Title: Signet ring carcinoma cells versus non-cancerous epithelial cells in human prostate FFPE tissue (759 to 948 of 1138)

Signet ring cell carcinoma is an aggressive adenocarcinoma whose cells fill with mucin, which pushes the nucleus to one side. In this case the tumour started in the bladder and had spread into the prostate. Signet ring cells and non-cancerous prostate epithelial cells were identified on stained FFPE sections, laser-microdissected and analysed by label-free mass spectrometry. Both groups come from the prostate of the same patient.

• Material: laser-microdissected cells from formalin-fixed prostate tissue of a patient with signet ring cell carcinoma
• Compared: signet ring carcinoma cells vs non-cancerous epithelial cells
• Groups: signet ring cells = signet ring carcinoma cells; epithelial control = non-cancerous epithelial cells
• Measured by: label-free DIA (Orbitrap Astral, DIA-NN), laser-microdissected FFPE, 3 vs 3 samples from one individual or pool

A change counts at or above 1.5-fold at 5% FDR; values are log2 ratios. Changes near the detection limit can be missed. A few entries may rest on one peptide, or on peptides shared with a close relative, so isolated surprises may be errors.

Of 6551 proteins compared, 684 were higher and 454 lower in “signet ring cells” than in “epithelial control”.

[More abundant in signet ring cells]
• Neutral amino acid transporter A (SLC1A4) [P43007]	+1.1, 3/3 agree
• Structural maintenance of chromosomes flexible hinge domain-containing protein 1 (SMCHD1) [A6NHR9]	+1.1, 3/3 agree
• Sialin (SLC17A5) [Q9NRA2]	+1.1, 3/3 agree
• Zinc finger protein 787 (ZNF787) [Q6DD87]	+1.1, 3/3 agree
• Deoxynucleotidyltransferase terminal-interacting protein 2 (DNTTIP2) [Q5QJE6]	+1.0, 3/3 agree
• Holocytochrome c-type synthase (HCCS) [P53701]	+1.0, 3/3 agree
• DNA-directed RNA polymerase I subunit RPA49 (POLR1E) [Q9GZS1]	+1.0, 3/3 agree
• CCAAT/enhancer-binding protein zeta (CEBPZ) [Q03701]	+1.0, 3/3 agree
• Ras-related GTP-binding protein A (RRAGA) [Q7L523]	+1.0, 3/3 agree
• Mitochondrial import receptor subunit TOM40 homolog (TOMM40) [O96008]	+1.0, 3/3 agree
• Anterior gradient protein 2 homolog (AGR2) [O95994]	+1.0, 3/3 agree
• 3',5'-cyclic-AMP phosphodiesterase 4D (PDE4D) [Q08499]	+1.0, 3/3 agree
• Chromobox protein homolog 5 (CBX5) [P45973]	+1.0, 3/3 agree
• MOB-like protein phocein (MOB4) [Q9Y3A3]	+1.0, 3/3 agree
• Suppressor of SWI4 1 homolog (PPAN) [Q9NQ55]	+1.0, 3/3 agree
• Heat shock protein 105 kDa (HSPH1) [Q92598]	+1.0, 3/3 agree
• SRSF protein kinase 1 (SRPK1) [Q96SB4]	+1.0, 3/3 agree
• U3 small nucleolar RNA-associated protein 15 homolog (UTP15) [Q8TED0]	+1.0, 3/3 agree
• Apolipoprotein A-I (APOA1) [P02647]	+1.0, 3/3 agree
• Integrin-linked kinase-associated serine/threonine phosphatase 2C (ILKAP) [Q9H0C8]	+1.0, 3/3 agree
• Eukaryotic peptide chain release factor GTP-binding subunit ERF3A (GSPT1) [P15170]	+1.0, 3/3 agree
• RRP12-like protein (RRP12) [Q5JTH9]	+1.0, 3/3 agree
• Cartilage-associated protein (CRTAP) [O75718]	+1.0, 3/3 agree
• Calcium uniporter protein, mitochondrial (MCU) [Q8NE86]	+1.0, 3/3 agree
• Myelin protein zero-like protein 1 (MPZL1) [O95297]	+1.0, 3/3 agree
• Rab11 family-interacting protein 1 (RAB11FIP1) [Q6WKZ4]	+1.0, 3/3 agree
• U3 small nucleolar ribonucleoprotein protein IMP4 (IMP4) [Q96G21]	+1.0, 3/3 agree
• Ataxin-2-like protein (ATXN2L) [Q8WWM7]	+1.0, 3/3 agree
• Retinoblastoma-associated protein (RB1) [P06400]	+1.0, 3/3 agree
• Sequestosome-1 (SQSTM1) [Q13501]	+1.0, 3/3 agree
• MKI67 FHA domain-interacting nucleolar phosphoprotein (NIFK) [Q9BYG3]	+1.0, 3/3 agree
• Amyloid-beta precursor protein (APP) [P05067]	+1.0, 3/3 agree
• ADP-ribosylation factor GTPase-activating protein 1 (ARFGAP1) [Q8N6T3]	+1.0, 3/3 agree
• Ras-related protein Rap-2b (RAP2B) [P61225]	+1.0, 3/3 agree
• Histo-blood group ABO system transferase (ABO) [P16442]	+1.0, 3/3 agree
• Tether containing UBX domain for GLUT4 (ASPSCR1) [Q9BZE9]	+1.0, 3/3 agree
• GPI-anchor transamidase component PIGT (PIGT) [Q969N2]	+1.0, 3/3 agree
• Persulfide dioxygenase ETHE1, mitochondrial (ETHE1) [O95571]	+1.0, 3/3 agree
• 10 kDa heat shock protein, mitochondrial (HSPE1) [P61604]	+1.0, 3/3 agree
• Protein O-mannosyl-transferase TMEM260 (TMEM260) [Q9NX78]	+1.0, 3/3 agree
• Ribosomal RNA-processing protein 7 homolog A (RRP7A) [Q9Y3A4]	+1.0, 3/3 agree
• Protein S100-A13 (S100A13) [Q99584]	+1.0, 3/3 agree
• Exportin-T (XPOT) [O43592]	+1.0, 3/3 agree
• Long-chain fatty acid transport protein 4 (SLC27A4) [Q6P1M0]	+1.0, 3/3 agree
• EF-hand domain-containing protein D2 (EFHD2) [Q96C19]	+1.0, 3/3 agree
• Probable ATP-dependent RNA helicase DDX27 (DDX27) [Q96GQ7]	+1.0, 3/3 agree
• Protein numb homolog (NUMB) [P49757]	+1.0, 3/3 agree
• N-alpha-acetyltransferase 25, NatB auxiliary subunit (NAA25) [Q14CX7]	+1.0, 3/3 agree
• Protein mago nashi homolog 2 (MAGOHB) [Q96A72]	+1.0, 3/3 agree
• Scinderin (SCIN) [Q9Y6U3]	+1.0, 3/3 agree
• Cytoplasmic 60S subunit biogenesis factor ZNF622 (ZNF622) [Q969S3]	+1.0, 3/3 agree
• Procollagen-lysine,2-oxoglutarate 5-dioxygenase 1 (PLOD1) [Q02809]	+1.0, 3/3 agree
• Ubiquitin-associated domain-containing protein 2 (UBAC2) [Q8NBM4]	+1.0, 3/3 agree
• Rapamycin-insensitive companion of mTOR (RICTOR) [Q6R327]	+1.0, 3/3 agree
• Tight junction protein 2 (TJP2) [Q9UDY2]	+1.0, 3/3 agree
• Serine dehydratase-like (SDSL) [Q96GA7]	+1.0, 3/3 agree
• Rho GTPase-activating protein 5 (ARHGAP5) [Q13017]	+1.0, 3/3 agree
• Uridine 5'-monophosphate synthase (UMPS) [P11172]	+1.0, 3/3 agree
• ATPase family AAA domain-containing protein 3A (ATAD3A) [Q9NVI7]	+1.0, 3/3 agree
• 60 kDa heat shock protein, mitochondrial (HSPD1) [P10809]	+1.0, 3/3 agree
• Dynamin-1-like protein (DNM1L) [O00429]	+1.0, 3/3 agree
• Apoptosis regulator BAX (BAX) [Q07812]	+1.0, 3/3 agree
• Uncharacterized protein C1orf198 (C1orf198) [Q9H425]	+0.9, 3/3 agree
• Dedicator of cytokinesis protein 6 (DOCK6) [Q96HP0]	+0.9, 3/3 agree
• Myosin light chain kinase, smooth muscle (MYLK) [Q15746]	+0.9, 3/3 agree
• DNA polymerase epsilon subunit 3 (POLE3) [Q9NRF9]	+0.9, 3/3 agree
• Four and a half LIM domains protein 2 (FHL2) [Q14192]	+0.9, 3/3 agree
• Heat shock 70 kDa protein 14 (HSPA14) [Q0VDF9]	+0.9, 3/3 agree
• RNA polymerase II-associated protein 3 (RPAP3) [Q9H6T3]	+0.9, 3/3 agree
• WD repeat-containing protein 36 (WDR36) [Q8NI36]	+0.9, 3/3 agree
• U3 small nucleolar RNA-associated protein 6 homolog (UTP6) [Q9NYH9]	+0.9, 3/3 agree
• Rho guanine nucleotide exchange factor 10-like protein (ARHGEF10L) [Q9HCE6]	+0.9, 3/3 agree
• Protein RRP5 homolog (PDCD11) [Q14690]	+0.9, 3/3 agree
• Replication factor C subunit 4 (RFC4) [P35249]	+0.9, 3/3 agree
• Importin-9 (IPO9) [Q96P70]	+0.9, 3/3 agree
• Heparan sulfate 2-O-sulfotransferase 1 (HS2ST1) [Q7LGA3]	+0.9, 3/3 agree
• Exportin-4 (XPO4) [Q9C0E2]	+0.9, 3/3 agree
• Splicing factor, suppressor of white-apricot homolog (SFSWAP) [Q12872]	+0.9, 3/3 agree
• Ribosomal L1 domain-containing protein 1 (RSL1D1) [O76021]	+0.9, 3/3 agree
• Pumilio homolog 3 (PUM3) [Q15397]	+0.9, 3/3 agree
• Prefoldin subunit 3 (VBP1) [P61758]	+0.9, 3/3 agree
• Periodic tryptophan protein 2 homolog (PWP2) [Q15269]	+0.9, 3/3 agree
• Kinesin-like protein KIF3B (KIF3B) [O15066]	+0.9, 3/3 agree
• U3 small nucleolar RNA-interacting protein 2 (RRP9) [O43818]	+0.9, 3/3 agree
• Probable ATP-dependent RNA helicase DDX49 (DDX49) [Q9Y6V7]	+0.9, 3/3 agree
• Neutral amino acid transporter B(0) (SLC1A5) [Q15758]	+0.9, 3/3 agree
• Interferon-induced 35 kDa protein (IFI35) [P80217]	+0.9, 3/3 agree
• Protein SPT2 homolog (SPTY2D1) [Q68D10]	+0.9, 3/3 agree
• KRR1 small subunit processome component homolog (KRR1) [Q13601]	+0.9, 3/3 agree
• Thy-1 membrane glycoprotein (THY1) [P04216]	+0.9, 3/3 agree
• Mitochondrial import inner membrane translocase subunit Tim8 B (TIMM8B) [Q9Y5J9]	+0.9, 3/3 agree
• Mitochondrial proton/calcium exchanger protein (LETM1) [O95202]	+0.9, 3/3 agree
• tRNA endonuclease ANKZF1 (ANKZF1) [Q9H8Y5]	+0.9, 3/3 agree
• Importin subunit alpha-4 (KPNA3) [O00505]	+0.9, 3/3 agree
• Patatin-like phospholipase domain-containing protein 4 (PNPLA4) [P41247]	+0.9, 3/3 agree

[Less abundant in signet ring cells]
• PITH domain-containing protein 1 (PITHD1) [Q9GZP4]	-0.9, 3/3 agree
• NHS-like protein 3 (NHSL3) [Q9P206]	-0.9, 3/3 agree
• Focal adhesion kinase 1 (PTK2) [Q05397]	-0.9, 3/3 agree
• Phosphofurin acidic cluster sorting protein 1 (PACS1) [Q6VY07]	-0.9, 3/3 agree
• Epidermal growth factor receptor kinase substrate 8-like protein 2 (EPS8L2) [Q9H6S3]	-0.9, 3/3 agree
• Syntaxin-5 (STX5) [Q13190]	-0.9, 3/3 agree
• Spermatogenesis-associated protein 20 (SPATA20) [Q8TB22]	-0.9, 3/3 agree
• Ezrin (EZR) [P15311]	-0.9, 3/3 agree
• Golgin subfamily A member 4 (GOLGA4) [Q13439]	-0.9, 3/3 agree
• ATP-dependent RNA helicase DHX29 (DHX29) [Q7Z478]	-0.9, 3/3 agree
• Single Ig IL-1-related receptor (SIGIRR) [Q6IA17]	-0.9, 3/3 agree
• Zinc finger and SCAN domain-containing protein 18 (ZSCAN18) [Q8TBC5]	-0.9, 3/3 agree
• DCC-interacting protein 13-alpha (APPL1) [Q9UKG1]	-0.9, 3/3 agree
• Cingulin (CGN) [Q9P2M7]	-0.9, 3/3 agree
• Branched-chain alpha-ketoacid dehydrogenase kinase (BCKDK) [O14874]	-0.9, 3/3 agree
• Peptide deformylase, mitochondrial (PDF) [Q9HBH1]	-0.8, 3/3 agree
• E3 UFM1-protein ligase 1 (UFL1) [O94874]	-0.8, 3/3 agree
• Prelamin-A/C (LMNA) [P02545]	-0.8, 3/3 agree
• Leucine-rich repeat-containing protein 41 (LRRC41) [Q15345]	-0.8, 3/3 agree
• Coiled-coil domain-containing protein 186 (CCDC186) [Q7Z3E2]	-0.8, 3/3 agree
• Stromal interaction molecule 1 (STIM1) [Q13586]	-0.8, 3/3 agree
• Protein THEM6 (THEM6) [Q8WUY1]	-0.8, 3/3 agree
• Propionyl-CoA carboxylase beta chain, mitochondrial (PCCB) [P05166]	-0.8, 3/3 agree
• Chitinase domain-containing protein 1 (CHID1) [Q9BWS9]	-0.8, 3/3 agree
• Translation initiation factor eIF2B subunit gamma (EIF2B3) [Q9NR50]	-0.8, 3/3 agree
• Adapter molecule crk (CRK) [P46108]	-0.8, 3/3 agree
• B box and SPRY domain-containing protein (BSPRY) [Q5W0U4]	-0.8, 3/3 agree
• ATP synthase mitochondrial F1 complex assembly factor 2 (ATPAF2) [Q8N5M1]	-0.8, 3/3 agree
• Interferon-induced protein with tetratricopeptide repeats 5 (IFIT5) [Q13325]	-0.8, 3/3 agree
• Protein GOLM2 (GOLM2) [Q6P4E1]	-0.8, 3/3 agree
• Methionine aminopeptidase 1 (METAP1) [P53582]	-0.8, 3/3 agree
• E3 ubiquitin-protein ligase UBR2 (UBR2) [Q8IWV8]	-0.8, 3/3 agree
• Synaptojanin-2-binding protein (SYNJ2BP) [P57105]	-0.8, 3/3 agree
• Mannosyl-oligosaccharide 1,2-alpha-mannosidase IB (MAN1A2) [O60476]	-0.8, 3/3 agree
• UPF0696 protein C11orf68 (C11orf68) [Q9H3H3]	-0.8, 3/3 agree
• Signal transducer and activator of transcription 5B (STAT5B) [P51692]	-0.8, 3/3 agree
• NAD-dependent protein deacetylase sirtuin-2 (SIRT2) [Q8IXJ6]	-0.8, 3/3 agree
• Signal peptidase complex subunit 2 (SPCS2) [Q15005]	-0.8, 3/3 agree
• Rho guanine nucleotide exchange factor 12 (ARHGEF12) [Q9NZN5]	-0.8, 3/3 agree
• ERI1 exoribonuclease 3 (ERI3) [O43414]	-0.8, 3/3 agree
• Disintegrin and metalloproteinase domain-containing protein 17 (ADAM17) [P78536]	-0.8, 3/3 agree
• Bis(5'-adenosyl)-triphosphatase ENPP4 (ENPP4) [Q9Y6X5]	-0.8, 3/3 agree
• Guanine nucleotide-binding protein G(s) subunit alpha isoforms short (GNAS) [P63092]	-0.8, 3/3 agree
• Protein odr-4 homolog (ODR4) [Q5SWX8]	-0.8, 3/3 agree
• Translation initiation factor eIF2B subunit delta (EIF2B4) [Q9UI10]	-0.8, 3/3 agree
• EKC/KEOPS complex subunit LAGE3 (LAGE3) [Q14657]	-0.8, 3/3 agree
• Vesicle-associated membrane protein 3 (VAMP3) [Q15836]	-0.8, 3/3 agree
• SWI/SNF-related matrix-associated actin-dependent regulator of chromatin subfamily A member 2 (SMARCA2) [P51531]	-0.8, 3/3 agree
• AP-1 complex subunit mu-1 (AP1M1) [Q9BXS5]	-0.8, 3/3 agree
• Thiosulfate:glutathione sulfurtransferase (TSTD1) [Q8NFU3]	-0.8, 3/3 agree
• Transmembrane 9 superfamily member 1 (TM9SF1) [O15321]	-0.8, 3/3 agree
• Hydroxyacylglutathione hydrolase, mitochondrial (HAGH) [Q16775]	-0.8, 3/3 agree
• Transportin-2 (TNPO2) [O14787]	-0.8, 3/3 agree
• Endophilin-B2 (SH3GLB2) [Q9NR46]	-0.8, 3/3 agree
• Oxysterol-binding protein 1 (OSBP) [P22059]	-0.8, 3/3 agree
• Propionyl-CoA carboxylase alpha chain, mitochondrial (PCCA) [P05165]	-0.8, 3/3 agree
• Histone H2A type 2-C (H2AC20/H2AC18) [Q16777]	-0.8, 3/3 agree
• Signal-induced proliferation-associated protein 1 (SIPA1) [Q96FS4]	-0.8, 3/3 agree
• Methylthioribose-1-phosphate isomerase (MRI1) [Q9BV20]	-0.8, 3/3 agree
• WD repeat-containing protein 11 (WDR11) [Q9BZH6]	-0.8, 3/3 agree
• Engulfment and cell motility protein 3 (ELMO3) [Q96BJ8]	-0.8, 3/3 agree
• Replication protein A 32 kDa subunit (RPA2) [P15927]	-0.8, 3/3 agree
• Nuclear cap-binding protein subunit 3 (NCBP3) [Q53F19]	-0.8, 3/3 agree
• Phosphorylase b kinase regulatory subunit beta (PHKB) [Q93100]	-0.8, 3/3 agree
• Regulator of microtubule dynamics protein 1 (RMDN1) [Q96DB5]	-0.8, 3/3 agree
• Nuclear mitotic apparatus protein 1 (NUMA1) [Q14980]	-0.8, 3/3 agree
• Neuroblast differentiation-associated protein AHNAK (AHNAK) [Q09666]	-0.8, 3/3 agree
• Vacuolar protein sorting-associated protein 4A (VPS4A) [Q9UN37]	-0.7, 3/3 agree
• Nuclear autoantigen Sp-100 (SP100) [P23497]	-0.7, 3/3 agree
• RNA binding motif protein, X-linked-like-1 (RBMXL1) [Q96E39]	-0.7, 3/3 agree
• Atlastin-3 (ATL3) [Q6DD88]	-0.7, 3/3 agree
• Golgin subfamily A member 2 (GOLGA2) [Q08379]	-0.7, 3/3 agree
• Disintegrin and metalloproteinase domain-containing protein 10 (ADAM10) [O14672]	-0.7, 3/3 agree
• Receptor expression-enhancing protein 5 (REEP5) [Q00765]	-0.7, 3/3 agree
• Calcium-independent phospholipase A2-gamma (PNPLA8) [Q9NP80]	-0.7, 3/3 agree
• Myosin phosphatase Rho-interacting protein (MPRIP) [Q6WCQ1]	-0.7, 3/3 agree
• Plexin-B2 (PLXNB2) [O15031]	-0.7, 3/3 agree
• TBC1 domain family member 17 (TBC1D17) [Q9HA65]	-0.7, 3/3 agree
• Thyroid receptor-interacting protein 11 (TRIP11) [Q15643]	-0.7, 3/3 agree
• Carbonyl reductase [NADPH] 1 (CBR1) [P16152]	-0.7, 3/3 agree
• 5'(3')-deoxyribonucleotidase, cytosolic type (NT5C) [Q8TCD5]	-0.7, 3/3 agree
• Lipase maturation factor 2 (LMF2) [Q9BU23]	-0.7, 3/3 agree
• ADP-ribosylation factor 6 (ARF6) [P62330]	-0.7, 3/3 agree
• Phosphorylase b kinase gamma catalytic chain, liver/testis isoform (PHKG2) [P15735]	-0.7, 3/3 agree
• Twinfilin-2 (TWF2) [Q6IBS0]	-0.7, 3/3 agree
• Ubiquitin conjugation factor E4 A (UBE4A) [Q14139]	-0.7, 3/3 agree
• Protein HID1 (HID1) [Q8IV36]	-0.7, 3/3 agree
• Histone H2A type 1-B/E (H2AC4) [P04908]	-0.7, 3/3 agree
• Replication protein A 70 kDa DNA-binding subunit (RPA1) [P27694]	-0.7, 3/3 agree
• Thymocyte nuclear protein 1 (THYN1) [Q9P016]	-0.7, 3/3 agree
• Peroxisomal acyl-coenzyme A oxidase 1 (ACOX1) [Q15067]	-0.7, 3/3 agree
• Puromycin-sensitive aminopeptidase (NPEPPS) [P55786]	-0.7, 3/3 agree
• Translation initiation factor eIF2B subunit beta (EIF2B2) [P49770]	-0.7, 3/3 agree
• E3 ubiquitin-protein ligase TRIM4 (TRIM4) [Q9C037]	-0.7, 3/3 agree
• Cadherin-1 (CDH1) [P12830]	-0.7, 3/3 agree